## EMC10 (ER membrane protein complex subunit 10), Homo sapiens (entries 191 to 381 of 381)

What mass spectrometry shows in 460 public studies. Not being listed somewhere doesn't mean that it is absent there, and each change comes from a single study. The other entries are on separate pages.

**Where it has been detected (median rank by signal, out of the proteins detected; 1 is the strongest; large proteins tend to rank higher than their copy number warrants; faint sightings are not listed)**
• LPS141 cells  rank 3800 of 6600 (1 study)
• NCI-H2030 cells  rank 3500 of 5600 (2 studies, 3300 to 3700)
• LNCaP cells  rank 3800 of 6600 (3 studies, 1400 to 6100)
• mesangial cells  rank 3900 of 6800 (1 study)
• SaOS-2 cells  rank 3400 of 5400 (2 studies, 2300 to 4600)
• SW1463 cells  rank 4400 of 8600 (1 study)
• liver metastasis  rank 3900 of 7000 (1 study)
• SNU-C5 cells  rank 4200 of 8000 (1 study)
• AML cells  rank 3700 of 6000 (1 study)
• telencephalic organoids  rank 3600 of 5900 (1 study)
• SK-MEL-2 cells  rank 3800 of 6600 (1 study)
• pancreatic tumor  rank 4300 of 8200 (2 studies, 4200 to 4400)
• RD cells  rank 4200 of 7700 (2 studies, 2800 to 5500)
• SNU-C5 cells (Homo sapiens with Escherichia coli)  rank 4600 of 9100 (1 study)
• HUVEC-CS cells  rank 3700 of 5900 (1 study)
• iPSC-derived neuronal cells  rank 4200 of 7600 (1 study)
• Huh7 cells  rank 4200 of 7800 (6 studies, 1300 to 6700)
• A549 cells (Homo sapiens with Influenza B virus)  rank 3500 of 5300 (1 study)
• Calu-3 cells  rank 4100 of 7400 (2 studies, 3600 to 4700)
• cancer-associated fibroblasts  rank 3900 of 6700 (2 studies, 3800 to 4000)
• TIG-3 cells  rank 4000 of 6700 (1 study)
• SU.86.86 cells  rank 4300 of 7900 (1 study)
• LS1034 cells  rank 4400 of 7900 (1 study)
• A-498 cells  rank 4200 of 7400 (1 study)
• pancreatic islets  rank 3700 of 5800 (2 studies, 2800 to 4700)
• OVCAR-3 cells  rank 4600 of 8700 (2 studies, 4500 to 4700)
• Calu-3 cells (Homo sapiens with Severe acute respiratory syndrome coronavirus 2)  rank 4200 of 7400 (3 studies, 3900 to 4600)
• U937 cells  rank 4200 of 7300 (1 study)
• umbilical vein endothelial cells  rank 3900 of 6200 (2 studies, 3200 to 4500)
• exocrine pancreas  rank 4100 of 6700 (1 study)
• MDA-MB-468 cells  rank 4700 of 8800 (2 studies, 3000 to 6300)
• hESC-derived organoids  rank 4200 of 7200 (1 study)
• T24 cells  rank 4400 of 7700 (2 studies, 3600 to 5300)
• T47D cells  rank 3900 of 5900 (3 studies, 3500 to 4200)
• gingival fibroblasts (Homo sapiens with Human alphaherpesvirus 1)  rank 3600 of 5200 (1 study)
• CA1 region of hippocampus  rank 3700 of 5300 (1 study)
• colorectal cancer organoids  rank 4000 of 6200 (1 study)
• 293T cells  rank 4400 of 7600 (1 study)
• HFFF-TERT fibroblasts (Homo sapiens with human cytomegalovirus)  rank 3900 of 5800 (1 study)
• MelJuSo cells  rank 4100 of 6700 (1 study)
• melanoma cells  rank 4400 of 7400 (1 study)
• HPAC cells  rank 4000 of 6100 (1 study)
• HaCaT cells  rank 4800 of 9000 (2 studies, 4600 to 5000)
• skin organoid epidermis  rank 4300 of 7100 (1 study)
• iPSC-derived macrophages  rank 4900 of 9100 (1 study)
• 293T cells (Homo sapiens with Severe acute respiratory syndrome coronavirus 2)  rank 4500 of 7600 (1 study)
• cerebral organoids  rank 4500 of 7500 (3 studies, 4400 to 4600)
• breast  rank 4400 of 7300 (1 study)
• VCaP cells  rank 4400 of 7100 (1 study)
• EA.hy926 cells  rank 4600 of 7900 (2 studies, 4500 to 4700)
• A549-hACE2 cells  rank 4300 of 6700 (1 study)
• luminal progenitor cells  rank 4000 of 5800 (1 study)
• cultured cancer cells  rank 4800 of 8300 (1 study)
• prostate cancer organoids  rank 4400 of 7100 (1 study)
• HFFF-TERT fibroblasts (Homo sapiens with Human betaherpesvirus 5)  rank 4600 of 7800 (1 study)
• iPSC-derived cardiac cells  rank 4400 of 6800 (1 study)
• A549-hACE2 cells (Homo sapiens with Severe acute respiratory syndrome coronavirus 2)  rank 4300 of 6700 (1 study)
• QBI-293 cells  rank 4400 of 7000 (1 study)
• SK-MEL-28 cells  rank 5600 of 11000 (1 study)
• GSC456 glioblastoma stem cells  rank 4500 of 7000 (1 study)
• NALM-6 cells  rank 4900 of 8100 (1 study)
• JJN-3 cells  rank 5000 of 8400 (1 study)
• iPSC-derived microglia  rank 4400 of 6500 (1 study)
• fibroblasts (Homo sapiens with Human betaherpesvirus 5)  rank 4500 of 6900 (1 study)
• LM2 cells  rank 4700 of 7400 (1 study)
• osteoblasts  rank 4600 of 7100 (1 study)
• foreskin fibroblasts  rank 4700 of 7200 (1 study)
• H441 cells  rank 4800 of 7600 (3 studies, 1900 to 4900)
• fibroblasts (Homo sapiens with human cytomegalovirus)  rank 4500 of 6600 (1 study)
• lentoid bodies  rank 5200 of 8700 (1 study)
• MIA PaCa-2 cells  rank 4600 of 6800 (3 studies, 4000 to 4700)
• H460 cells  rank 4500 of 6500 (1 study)
• organotypic epidermis  rank 4600 of 6700 (1 study)
• OPM-2 cells  rank 5100 of 8100 (1 study)
• NCI-H929 cells  rank 5200 of 8500 (1 study)
• mammary xenograft tumor (Homo sapiens with Mus musculus)  rank 5100 of 8100 (1 study)
• COR-L24 cells  rank 5200 of 8500 (1 study)
• colon organoids  rank 4900 of 7500 (1 study)
• kidney tubulointerstitium  rank 4700 of 6800 (1 study)
• LP-1 cells  rank 5200 of 8100 (1 study)
• PSN1 cells  rank 5500 of 8900 (1 study)
• giant cell tumor of bone cells  rank 4900 of 7000 (1 study)
• ovarian tumor  rank 5000 of 7300 (1 study)
• MAST109 cells  rank 5500 of 8700 (1 study)
• embryoid bodies  rank 5000 of 7200 (1 study)
• OCI-Ly1 cells  rank 5300 of 7900 (1 study)
• Mast97 cells  rank 5600 of 8700 (1 study)
• leukemic stem/progenitor cells  rank 5300 of 7800 (1 study)
• RC-K8 cells  rank 5300 of 7800 (1 study)
• lymphoma cell lines  rank 5900 of 9100 (1 study)
• KCNR cells  rank 5800 of 8700 (1 study)
• colorectal tumor  rank 6200 of 10000 (1 study)
• mobilized peripheral blood CD34+ cells  rank 5700 of 8300 (1 study)
• Merkel cell carcinoma xenograft tumor (Homo sapiens with Mus musculus)  rank 6800 of 11000 (1 study)
• LS180 cells  rank 7100 of 11000 (1 study)

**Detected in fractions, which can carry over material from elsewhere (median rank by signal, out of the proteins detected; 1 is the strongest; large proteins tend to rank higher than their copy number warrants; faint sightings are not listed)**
• HEK293T cells, SEC61b-positive ER membrane vesicles  rank 68 of 1700 (1 study)
• HEK293T cells, REEP5-positive ER membrane vesicles  rank 250 of 3700 (1 study)
• HEK293T cells, microsomes  rank 650 of 5600 (1 study)
• P493-6 cells, membranes  rank 520 of 2700 (1 study)
• HEK293 cells, mitochondria  rank 940 of 7000 (2 studies, 910 to 970)
• colorectal cancer organoids, culture medium  rank 710 of 3700 (1 study)
• SHEP21N cells, membranes  rank 730 of 3200 (1 study)
• HEK293T cells, mitochondria  rank 790 of 2700 (1 study)
• K562 cells, mitochondria insoluble fraction  rank 790 of 2700 (1 study)
• glioblastoma cells, mitochondria-associated membranes  rank 1400 of 7500 (1 study)
• HEK293F cells, microsomes  rank 1100 of 3500 (1 study)
• NGP cells, plasma membrane  rank 1300 of 5500 (1 study)
• IMR-90 cells, insoluble fraction  rank 1700 of 7300 (1 study)
• IMR-90 cells, soluble fraction  rank 2100 of 7100 (1 study)

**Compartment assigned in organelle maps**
• endoplasmic reticulum  MRC-5 cells, fibroblasts, HFFF2 cells, liver, HEK293 cells, SGBS adipocytes, U2OS cells, THP-1 cells, iNeurons, CFBE41o- cells, A549 cells

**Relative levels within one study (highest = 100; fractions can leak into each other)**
• autonomic ganglia cancer cell lines 100, esophagus cancer cell lines 96, upper aerodigestive tract cancer cell lines 95, central nervous system cancer cell lines 83, down to pleura cancer cell lines 47
• BT-549 cells 100, HCC1954 cells 97, MCF7 cells 93, HCC1937 cells 90, down to LCC2 cells 41
• SU.86.86 cells 100, COR-L24 cells 65, KYSE-270 cells 28, TT cells 21
• astrocytes 100, GIN31 cells 92, GIN28 cells 74, GIN8 cells 42
• GIN31 cells membranes 100, astrocytes membranes 59, GIN28 cells membranes 56, GIN8 cells membranes 38
• fractions of HEK293T cells: REEP5-positive ER membrane vesicles 100, microsomes 8, whole 2
• fractions of HEK293T cells: SEC61b-positive ER membrane vesicles 100, microsomes 12, whole 5
• fractions of MDA-MB-231 cells: motile vesicles 100, large extracellular vesicles 77, blebbisomes 57

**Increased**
• vemurafenib (24 h) vs untreated — human A375 melanoma cells — 2.1x (n=3)
• SARS-CoV-2 infection vs mock — primary human brain astrocytes cultured from healthy cortical tissue — 1.4x (n=3)
• HIV-1 and SARS-CoV-2 co-infection vs mock — primary human brain astrocytes cultured from healthy cortical tissue — 1.4x (n=3)
• EBV infection (2 days) vs uninfected — primary B cells isolated from human peripheral blood and cultured — 1.6x (n=3)
• EBV infection (28 days) vs uninfected — primary B cells isolated from human peripheral blood and cultured — 2.2x (n=3)
• TL12-186 (3 µM, 20 h) vs DMSO — washed human blood platelets incubated in platelet-rich plasma — 1.6x (n=3)
• development group (neonates and infants) vs children and adults — brain microvessels isolated from post-mortem human cortex — 2.4x (n=10)
• STM METTL3 inhibitor vs DMSO — cultured human cells — 1.3x (n=4)
• HSV-1 infection 36 h vs 0 h — human gingival fibroblasts cultured in vitro — 1.6x (n=3)
• HSV-1 infection 48 h vs 0 h — human gingival fibroblasts cultured in vitro — 1.5x (n=3)
• HSV-1 infection 72 h vs 0 h — human gingival fibroblasts cultured in vitro — 1.7x (n=3)
• YRDC knockdown vs control knockdown, both in high threonine medium — human GSC456 glioblastoma stem cells — 1.3x (n=4)
• BRG1 knockout after 8 months vs early time point — human HCT116 colorectal cancer cells — 1.4x (n=2)
• AAV5 triple transfection (72 h) vs mock transfection — human FreeStyle 293-F (HEK293) suspension cells — 3.7x (n=3)
• RSL3 vs vehicle (DMSO) — human HT-1080 fibrosarcoma cells — 1.6x (n=3)
• Inflachromene (5 days) vs untreated — proliferative early-passage human IMR90 lung fibroblasts — 2x (n=3)
• iPSC 201B7 vs parental dermal fibroblasts — human induced pluripotent stem cells 201B7 vs human dermal fibroblasts HDF1388 in culture — 2.7x (n=3)
• day 17 of differentiation vs day 0 — human induced pluripotent stem cells differentiated into keratinocytes in culture — 1.6x (n=5)
• day 4 of differentiation vs day 0 iPSCs — human Ff-I01 iPSCs differentiated into hepatocyte-like cells in 2D culture — 2.2x (n=2)
• day 7 of differentiation vs day 0 iPSCs — human Ff-I01 iPSCs differentiated into hepatocyte-like cells in 2D culture — 3.4x (n=3)
• day 9 of differentiation vs day 0 iPSCs — human Ff-I01 iPSCs differentiated into hepatocyte-like cells in 2D culture — 2.7x (n=3)
• day 11 of differentiation vs day 0 iPSCs — human Ff-I01 iPSCs differentiated into hepatocyte-like cells in 2D culture — 2.4x (n=3); this study has 3 more such comparisons
• pitavastatin (24 h) vs DMSO, in BRAF-inhibitor resistant cells — human K029A melanoma cells — 1.4x (n=3)
• tamoxifen-resistant (TAMR) vs parental, both serum-starved and unstimulated — human MCF7 breast cancer cells — 1.5x (n=3)
• CAF-induced MDSC vs immature dendritic cells — monocyte-derived myeloid cells from healthy human blood donors — 1.9x (n=3)
• IGF1 supplementation vs none, day 3 of differentiation — primary human myotubes differentiated in culture from skeletal muscle myoblasts in serum-free medium — 1.5x (n=4)
• rosiglitazone vs DMSO (8 days) — in vitro differentiated human SGBS adipocytes — 1.6x (n=3)
• 10 µM TBBPS vs DMSO (8 days) — in vitro differentiated human SGBS adipocytes — 1.5x (n=4)
• differentiated vs undifferentiated, wild type — human SH-SY5Y neuroblastoma cells — 1.7x (n=3)
• retinoic acid in 10% FBS for 6 days vs undifferentiated — human SH-SY5Y neuroblastoma cells — 2x (n=3)
• retinoic acid then retinoic acid plus TPA in 3% FBS for 6 days vs undifferentiated — human SH-SY5Y neuroblastoma cells — 2.6x (n=3)
• Semliki Forest virus infection vs mock — human THP-1 cells — 2x (n=4)
• PMA-differentiated M0 macrophages vs undifferentiated THP-1 monocytes — PMA-differentiated human THP-1 macrophages vs human THP-1 cells — 2.6x (n=3)

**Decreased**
• 22Rv1 prostate cancer cells vs benign RWPE-1 cells, both in MEM — human 22Rv1 prostate cancer cells vs human RWPE-1 benign prostate epithelial cells — 2.1x (n=3)
• ITM2B knockdown vs control — migrasomes purified from human 786-O renal carcinoma cells — 2.8x (n=3)
• SARS-CoV-2 infection (24 h) vs mock — human Calu-3 cells — 1.5x (n=3)
• Torin vs DMSO — cultured human cells (FamC set) — 1.4x (n=4)
• 25 µM mitragynine (24 h) vs DMSO vehicle — human HT-29 colorectal adenocarcinoma cells — 2x (n=5)
• 50 µM mitragynine (24 h) vs DMSO vehicle — human HT-29 colorectal adenocarcinoma cells — 1.5x (n=5)
• induced hepatocytes vs iPSCs, both control — induced hepatocytes differentiated from human iPSCs in culture vs human induced pluripotent stem cells — 1.5x (n=5)
• day 4 vs day 0 of neuronal differentiation — H9 human embryonic stem cells differentiating into induced neurons by NGN2 induction — 1.6x (n=2)
• day 6 vs day 0 of neuronal differentiation — H9 human embryonic stem cells differentiating into induced neurons by NGN2 induction — 1.5x (n=2)
• day 8 vs day 0 of neuronal differentiation — H9 human embryonic stem cells differentiating into induced neurons by NGN2 induction — 1.3x (n=2)
• day 10 vs day 0 of neuronal differentiation — H9 human embryonic stem cells differentiating into induced neurons by NGN2 induction — 1.4x (n=2)
• day 12 vs day 0 of neuronal differentiation — H9 human embryonic stem cells differentiating into induced neurons by NGN2 induction — 1.3x (n=2)
• day 7 of neuronal differentiation vs undifferentiated iPSCs — human KOLF2.1J iPSCs differentiated into neurons in culture — 1.5x (n=5)
• day 10 of neuronal differentiation vs undifferentiated iPSCs — human KOLF2.1J iPSCs differentiated into neurons in culture — 2.1x (n=5)
• day 14 of neuronal differentiation vs undifferentiated iPSCs — human KOLF2.1J iPSCs differentiated into neurons in culture — 2.1x (n=5)
• day 21 of neuronal differentiation vs undifferentiated iPSCs — human KOLF2.1J iPSCs differentiated into neurons in culture — 1.6x (n=5)
• chronic BRAF-inhibitor resistant vs parental, both DMSO-treated — human K029A melanoma cells — 1.8x (n=3)
• STAU1 knockdown vs control — human RD embryonal rhabdomyosarcoma cells — 1.6x (n=3)
• SW620 vs SW480 cells — human SW620 colorectal adenocarcinoma cells vs human SW480 colorectal adenocarcinoma cells — 1.4x (n=3)
• olaparib vs DMSO, both ARH3 knockout with 90 min H2O2 — chromatin fraction of human U2OS ARH3 knockout cells — 2.2x (n=4)

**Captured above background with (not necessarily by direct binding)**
• TXNDC15-GFP pull-down vs control IP — GFP pull-downs from human cultured epithelial cells — quantified only in TXNDC15-GFP IP (n=2)
• GPER1-APEX2 proximity labelling vs APEX2-NES control — streptavidin pull-downs of biotinylated proteins from human HEK293T cells transiently expressing APEX2 fusion proteins — quantified only in GPER1-APEX2 (n=3)
• Af1521 beads vs empty beads, with wild-type PARP14 expressed — Af1521 macrodomain pull-downs from human HEK293T cells expressing YFP-PARP14 vs empty control-bead pull-downs from human HEK293T cells expressing YFP-PARP14 — quantified only in WT Af1521 (n=5, technical repeats)
• ER-tag anti-HA IP vs control-tag IP — human HEK293T cells expressing EMC3-mScarlet epitope-tag constructs — quantified only in ER IP (n=3)
• N3pSof probe (100 µM) vs DMSO — probe-labelled protein enrichments from human HEK293T cells — 2.1x (n=4)
• OB-b3 probe vs parent compound OB-b alone — streptavidin-type (NeutrAvidin) enrichment of probe-labelled proteins from human SJSA-1 cells — quantified only in probe (n=4)
• NS2A BioID vs negative control — BioID proximity-labelled proteins from human T-REx HEK293 cells — 11x (n=3)
• NS4A BioID vs negative control — BioID proximity-labelled proteins from human T-REx HEK293 cells — 10x (n=4)
• NS4B BioID vs negative control — BioID proximity-labelled proteins from human T-REx HEK293 cells — 7.5x (n=4)

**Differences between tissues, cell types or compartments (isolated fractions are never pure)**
• density fraction 7 (mitochondria-enriched EVs) vs fraction 4 (endo-lysosomal-enriched EVs) — extracellular vesicles isolated by density gradient from postmortem brain tissue of individuals with Alzheimer's disease — 3.1x higher (n=8)
• membrane/organelle fraction vs cytosol, resting cells — Homo sapiens CD4+ T cells — 4x higher (n=3)
• isolated cerebral vessels vs bulk cortical tissue — cortical brain tissue of healthy adult humans — 2.7x higher (n=4)
• nuclear vs cytoplasmic fraction, mock-infected — Homo sapiens foreskin fibroblasts — 2.8x higher (n=3)
• HCT116 vs HCT15 cells, both with BSA vehicle — Homo sapiens — 1.5x lower (n=6)
• microsomes vs cell lysate — human HEK293T cells expressing cleavable epitope-tagged REEP5 — 3.2x higher (n=3)
• microsomes vs cell lysate — human HEK293T cells expressing cleavable epitope-tagged SEC61b — 2.1x higher (n=3)
• HepG2 cells vs PH5CH hepatocytes — Homo sapiens — quantified only in PH5CH (n=3)
• MoVes vs small EVs — extracellular vesicles from human MDA-MB-231 breast cancer cells — quantified only in MoVes (n=3)
• RKO cells vs iPSCs — Homo sapiens — 3.3x lower (n=3)
• fibroblast-like synoviocytes vs mesenchymal stromal cells — Homo sapiens — 2.3x lower (n=5)